## G1SLQ4 (Actin related protein 3), Oryctolagus cuniculus

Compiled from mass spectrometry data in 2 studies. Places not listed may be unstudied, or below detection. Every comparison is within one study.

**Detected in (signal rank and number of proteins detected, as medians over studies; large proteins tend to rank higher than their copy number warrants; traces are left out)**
heart left ventricle [rank 660 of 4300 (1 study)]
liver (Oryctolagus cuniculus with Rabbit haemorrhagic disease virus) [rank 510 of 1200 (1 study)]
liver [rank 530 of 1100 (1 study)]